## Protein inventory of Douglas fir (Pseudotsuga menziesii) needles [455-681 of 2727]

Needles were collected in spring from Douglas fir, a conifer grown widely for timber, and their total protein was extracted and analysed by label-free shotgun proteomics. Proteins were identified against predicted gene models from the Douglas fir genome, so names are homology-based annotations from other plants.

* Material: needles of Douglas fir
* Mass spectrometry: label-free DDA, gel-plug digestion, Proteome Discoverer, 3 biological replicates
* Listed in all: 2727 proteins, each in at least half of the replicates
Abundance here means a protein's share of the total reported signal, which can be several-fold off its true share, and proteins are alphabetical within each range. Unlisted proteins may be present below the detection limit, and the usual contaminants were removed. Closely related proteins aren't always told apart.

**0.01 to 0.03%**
* PSME_00000046-RA sucrose synthase 2
* PSME_00000102-RA psbP domain-containing protein 1, chloroplastic isoform X1
* PSME_00000112-RA oligouridylate-binding protein 1-like isoform X2
* PSME_00000350-RA beta-fructofuranosidase 1-like
* PSME_00000513-RA protein DJ-1 homolog D-like isoform X2
* PSME_00000532-RA ketol-acid reductoisomerase, chloroplastic
* PSME_00000556-RA aldehyde dehydrogenase family protein
* PSME_00000594-RA putative 4-hydroxy-4-methyl-2-oxoglutarate aldolase 2
* PSME_00000777-RA 40S ribosomal protein S7-like
* PSME_00000864-RA glutathione S-transferase L3-like isoform X1
* PSME_00001162-RA sucrose synthase 2
* PSME_00001164-RA sucrose synthase 2
* PSME_00001174-RA photosystem II 44 kDa protein (chloroplast)
* PSME_00001455-RA Glucose-6-phosphate isomerase isoform 1
* PSME_00001649-RA vesicle-fusing ATPase-like isoform X1
* PSME_00001751-RA UBP1-associated protein 2C-like
* PSME_00001765-RA guanosine nucleotide diphosphate dissociation inhibitor 2
* PSME_00001855-RA ribonucleoprotein, chloroplast, putative
* PSME_00002216-RA formin-like protein 5
* PSME_00002434-RA expansin-like protein precursor
* PSME_00002449-RA 60S ribosomal protein L7-2
* PSME_00002465-RA acetylornithine deacetylase-like
* PSME_00002466-RA acetylornithine deacetylase-like
* PSME_00002845-RA protein SRG1
* PSME_00002998-RA protein DA1-related 1
* PSME_00003087-RA
* PSME_00003232-RA isoflavone reductase-like protein
* PSME_00003753-RA 60S ribosomal protein L37a-like isoform X1
* PSME_00004503-RA probable bifunctional methylthioribulose-1-phosphate dehydratase/enolase-phosphatase E1 1
* PSME_00005372-RA 40S ribosomal protein S3a-like
* PSME_00005438-RA 60S ribosomal protein L17-2
* PSME_00005464-RA peroxiredoxin-2B-like
* PSME_00005557-RA cucumber peeling cupredoxin
* PSME_00005636-RA pyrophosphate--fructose 6-phosphate 1-phosphotransferase subunit beta
* PSME_00005642-RA probable phospholipid hydroperoxide glutathione peroxidase
* PSME_00005643-RA probable phospholipid hydroperoxide glutathione peroxidase
* PSME_00005810-RA elongation factor 1-delta-like
* PSME_00005866-RA citrate synthase, glyoxysomal
* PSME_00005939-RA calnexin homolog
* PSME_00006186-RA citrate synthase, mitochondrial
* PSME_00006238-RA glucose-1-phosphate adenylyltransferase large subunit 1
* PSME_00006772-RA ATP synthase delta chain, chloroplastic
* PSME_00006885-RA bifunctional dihydroflavonol 4-reductase/flavanone 4-reductase
* PSME_00007110-RA probable LRR receptor-like serine/threonine-protein kinase At1g56140
* PSME_00007892-RA 3-hydroxyisobutyryl-CoA hydrolase-like protein 3, mitochondrial
* PSME_00008089-RA ribulose bisphosphate carboxylase small chain clone 512-like
* PSME_00008135-RA elongation factor Tu, mitochondrial-like isoform X1
* PSME_00008213-RA histone H2A.1
* PSME_00008711-RA proteasome subunit alpha type-2-B
* PSME_00008973-RA
* PSME_00009560-RA probable fructokinase-6, chloroplastic
* PSME_00009850-RA transmembrane protein 214
* PSME_00009871-RA aspartate aminotransferase, chloroplastic
* PSME_00010101-RA obg-like ATPase 1-like
* PSME_00010234-RA citrate synthase, mitochondrial
* PSME_00010569-RA proteasome subunit alpha type-3-like
* PSME_00010853-RA CO(2)-response secreted protease
* PSME_00010903-RA luminal-binding protein
* PSME_00010968-RA T-complex protein 1 subunit gamma
* PSME_00011075-RA chaperonin CPN60-2, mitochondrial
* PSME_00011120-RA peroxisomal fatty acid beta-oxidation multifunctional protein AIM1-like
* PSME_00011156-RA peroxisomal fatty acid beta-oxidation multifunctional protein MFP2
* PSME_00011337-RA stomatin-like protein 2, mitochondrial
* PSME_00011537-RA thylakoid lumenal 17.4 kDa protein, chloroplastic
* PSME_00011577-RA GDSL esterase/lipase At2g04570-like
* PSME_00011762-RA cation diffusion facilitator family transporter
* PSME_00012237-RA NADPH--cytochrome P450 reductase-like
* PSME_00012511-RA NAD-dependent malic enzyme 62 kDa isoform, mitochondrial-like
* PSME_00012515-RA LOW QUALITY PROTEIN: alpha-glucan phosphorylase, H isozyme-like
* PSME_00012821-RA Uncharacterized protein isoform 3
* PSME_00013486-RA ATP synthase subunit gamma, mitochondrial
* PSME_00014265-RA dnaJ protein ERDJ3B-like isoform X2
* PSME_00014323-RA alpha-dioxygenase 1-like
* PSME_00014376-RA UDP-glycosyltransferase 86A2
* PSME_00014875-RA stress responsive A/B barrel domain protein
* PSME_00014905-RA FRIGIDA-like protein 4a
* PSME_00015963-RA guanosine nucleotide diphosphate dissociation inhibitor 2
* PSME_00016171-RA probable RNA-binding protein 46
* PSME_00016191-RA sulfite reductase
* PSME_00016306-RA 40S ribosomal protein S19-3
* PSME_00016527-RA villin-3
* PSME_00016621-RA 60S ribosomal protein L17-2-like isoform X1
* PSME_00016821-RA 40S ribosomal protein S28
* PSME_00016870-RA xylose isomerase-like
* PSME_00016911-RA NADP-dependent isocitrate dehydrogenase
* PSME_00017258-RA uncharacterized hydrolase YNR064C-like
* PSME_00017291-RA formate dehydrogenase, mitochondrial
* PSME_00017330-RA pyruvate, phosphate dikinase, chloroplastic
* PSME_00017628-RA H/ACA ribonucleoprotein complex subunit 2-like protein
* PSME_00017732-RA coatomer subunit gamma-2
* PSME_00018109-RA DEAD-box ATP-dependent RNA helicase 3, chloroplastic
* PSME_00018232-RA proteasome subunit alpha type-7
* PSME_00018263-RA importin subunit alpha-1
* PSME_00018733-RA carotenoid 9,10(9',10')-cleavage dioxygenase
* PSME_00019291-RA 3-isopropylmalate dehydratase, small subunit
* PSME_00019358-RA allene oxide cyclase 2, chloroplastic
* PSME_00020175-RA uninformative
* PSME_00020701-RA 60S ribosomal protein L14-1
* PSME_00020743-RA 3-phosphoshikimate 1-carboxyvinyltransferase 2
* PSME_00020981-RA fumarate hydratase 1, mitochondrial
* PSME_00021428-RA putative dihydroxy-acid dehydratase, mitochondrial
* PSME_00021602-RA 17.1 kDa class II heat shock protein
* PSME_00022650-RA 26S protease regulatory subunit 6B homolog
* PSME_00023043-RA monodehydroascorbate reductase
* PSME_00023409-RA argininosuccinate synthase, chloroplastic-like
* PSME_00023537-RA 14 kDa zinc-binding protein
* PSME_00023643-RA selenoprotein O-like, partial
* PSME_00023768-RA
* PSME_00023779-RA probable phospholipid hydroperoxide glutathione peroxidase
* PSME_00023785-RA peptidyl-prolyl cis-trans isomerase CYP26-2, chloroplastic
* PSME_00023908-RA stem-specific protein TSJT1-like
* PSME_00024151-RA malate dehydrogenase, glyoxysomal-like isoform X1
* PSME_00024738-RA cationic peroxidase 1-like
* PSME_00024781-RA 15-cis-phytoene desaturase, chloroplastic/chromoplastic-like
* PSME_00025250-RA lysM and putative peptidoglycan-binding domain-containing protein 2-like isoform X2
* PSME_00025265-RA ankyrin repeat domain-containing protein 2
* PSME_00025702-RA acetyl-CoA acetyltransferase, cytosolic 1
* PSME_00026039-RA ATP-citrate synthase alpha chain protein 2
* PSME_00026116-RA NADH dehydrogenase
* PSME_00026199-RA aldehyde dehydrogenase family 2 member B7, mitochondrial-like
* PSME_00026233-RA 1,4-dihydroxy-2-naphthoyl-CoA thioesterase 1-like
* PSME_00026888-RA bifunctional monothiol glutaredoxin-S16, chloroplastic
* PSME_00027074-RA glucan endo-1,3-beta-glucosidase 8-like
* PSME_00027142-RA aldo-keto reductase family 4 member C9
* PSME_00027223-RA cationic peroxidase 1-like
* PSME_00027843-RA amidase 1-like isoform X1
* PSME_00027907-RA elongation factor P-like
* PSME_00027953-RA CLP protease proteolytic subunit 2
* PSME_00028016-RA 2-alkenal reductase (NADP(+)-dependent)-like
* PSME_00028317-RA NADH-cytochrome b5 reductase-like protein
* PSME_00028418-RA (R)-mandelonitrile lyase-like isoform X1
* PSME_00028587-RA GDP-mannose-3',5'-epimerase
* PSME_00028715-RA prohibitin-1, mitochondrial
* PSME_00028718-RA S-adenosylmethionine synthase 2
* PSME_00028787-RA Rieske (2Fe-2S) domain-containing protein
* PSME_00028857-RA Soluble inorganic pyrophosphatase
* PSME_00029389-RA probable aldo-keto reductase 2 isoform X2
* PSME_00029419-RA
* PSME_00029562-RA ATP synthase CF0 B chain (chloroplast)
* PSME_00029619-RA poly(rC)-binding protein 1-like
* PSME_00030002-RA phospho-2-dehydro-3-deoxyheptonate aldolase 2, chloroplastic
* PSME_00030154-RA (+)-neomenthol dehydrogenase-like isoform X1
* PSME_00030720-RA Chain A family protein
* PSME_00030803-RA nucleosome assembly protein 1
* PSME_00030911-RA Nuclear transport factor 2 (NTF2) family protein
* PSME_00030926-RA uncharacterized oxidoreductase At1g06690, chloroplastic
* PSME_00031495-RA isoflavone reductase-like protein
* PSME_00031572-RA MLP-like protein 423
* PSME_00031614-RA heat shock 70 kDa protein, mitochondrial-like
* PSME_00032222-RA 50S ribosomal protein L13, chloroplastic
* PSME_00032483-RA phosphoglycolate phosphatase 1B, chloroplastic-like
* PSME_00032632-RA Elongation factor Ts
* PSME_00032898-RA aldose 1-epimerase
* PSME_00033087-RA outer envelope pore protein 24A, chloroplastic-like
* PSME_00033145-RA 40S ribosomal protein S15 isoform X2
* PSME_00033236-RA NADH dehydrogenase
* PSME_00033267-RA probable methionine--tRNA ligase isoform X4
* PSME_00033280-RA importin alpha, putative
* PSME_00033517-RA probable carotenoid cleavage dioxygenase 4, chloroplastic
* PSME_00033636-RA 60S ribosomal protein L18a
* PSME_00034312-RA putative phosphatidylglycerol/phosphatidylinositol transfer protein DDB_G0282179
* PSME_00034436-RA inositol-3-phosphate synthase isoform X1
* PSME_00035461-RA probable ATP synthase 24 kDa subunit, mitochondrial
* PSME_00035895-RA isocitrate dehydrogenase
* PSME_00036125-RA elongation factor 1-delta-like
* PSME_00036457-RA diaminopimelate decarboxylase 2, chloroplastic-like
* PSME_00036632-RA eukaryotic translation initiation factor isoform 4G-1-like
* PSME_00036809-RA nucleoside diphosphate kinase 2, chloroplastic
* PSME_00036951-RA UBP1-associated protein 2A-like
* PSME_00037095-RA mitochondrial outer membrane protein porin 5
* PSME_00037360-RA 60S ribosomal protein L10a-1-like
* PSME_00037402-RA peroxidase 4-like
* PSME_00037425-RA transaldolase-like protein
* PSME_00037794-RA germin-like protein subfamily 1 member 13-like
* PSME_00038015-RA ankyrin repeat domain-containing protein 2
* PSME_00038090-RA probable carboxylesterase 15
* PSME_00038260-RA probable linoleate 9S-lipoxygenase 5-like isoform X2
* PSME_00038984-RA diphosphomevalonate decarboxylase-like
* PSME_00039064-RA proteasome subunit beta type-7-A
* PSME_00039428-RA DEAD-box ATP-dependent RNA helicase 53
* PSME_00039895-RA probable L-gulonolactone oxidase 6
* PSME_00040148-RA pyridoxal biosynthesis protein PDX1.3
* PSME_00040213-RA peroxisomal membrane protein 11D-like
* PSME_00040697-RA LOW QUALITY PROTEIN: probable phosphomutase PMU1
* PSME_00040767-RA 60S ribosomal protein L7-2
* PSME_00041041-RA clavaminate synthase-like protein At3g21360
* PSME_00041350-RA glyoxylate/succinic semialdehyde reductase 2, chloroplastic
* PSME_00041799-RA LOW QUALITY PROTEIN: glutamate decarboxylase
* PSME_00041840-RA serine hydroxymethyltransferase 4
* PSME_00042061-RA NAD-dependent malic enzyme 62 kDa isoform, mitochondrial
* PSME_00042388-RA mitochondrial uncoupling protein 1-like
* PSME_00042623-RA major allergen Pru ar 1
* PSME_00042951-RA eukaryotic translation initiation factor 5A-2-like
* PSME_00043453-RA nuclear transport factor 2
* PSME_00043776-RA heme-binding protein 2
* PSME_00044710-RA protein TRI1-like
* PSME_00044770-RA 40S ribosomal protein S11 isoform X2
* PSME_00044851-RA isoflavone reductase-like protein
* PSME_00044855-RA GDSL esterase/lipase At1g09390
* PSME_00044858-RA CBS domain-containing protein DDB_G0289609-like
* PSME_00044960-RA 4-hydroxyphenylpyruvate dioxygenase
* PSME_00046118-RA LOW QUALITY PROTEIN: poly(rC)-binding protein 4
* PSME_00046409-RA thioredoxin-like 2, chloroplastic
* PSME_00046573-RA probable pectinesterase 53
* PSME_00046838-RA cell division control protein 48 homolog D
* PSME_00047374-RA Putative arsenical pump-driving ATPase
* PSME_00047761-RA Momilactone A synthase
* PSME_00048425-RA peptidyl-prolyl cis-trans isomerase CYP28, chloroplastic isoform X1
* PSME_00048485-RA peroxiredoxin-2F, mitochondrial isoform X1
* PSME_00049163-RA glycine-rich RNA-binding protein blt801-like
* PSME_00050055-RA probable NAD(P)H dehydrogenase (quinone) FQR1-like 1
* PSME_00050958-RA acetylornithine aminotransferase, mitochondrial-like
* PSME_00051057-RA albumin-2 protein
* PSME_00052358-RA germin-like protein subfamily 1 member 1
* PSME_00052359-RA germin-like protein subfamily 1 member 1
* PSME_00052443-RA allene oxide synthase
* PSME_00052586-RA probable aldo-keto reductase 1
* PSME_00052809-RA germin-like protein 8-14
* PSME_00053194-RA phosphoserine aminotransferase 2, chloroplastic-like, partial
* PSME_00054095-RA phytoene dehydrogenase, chloroplastic/chromoplastic-like isoform X1
* PSME_00054428-RA proteasome subunit alpha type-1-B
* PSME_00054597-RA early nodulin-like protein 1
* PSME_00055015-RA 6-phosphogluconate dehydrogenase, decarboxylating 1, chloroplastic-like isoform X3
* PSME_00055106-RA
* PSME_00055339-RA probable glutathione S-transferase
* PSME_00056544-RA dirigent protein 22-like
* PSME_00056689-RA eukaryotic translation initiation factor 3 subunit G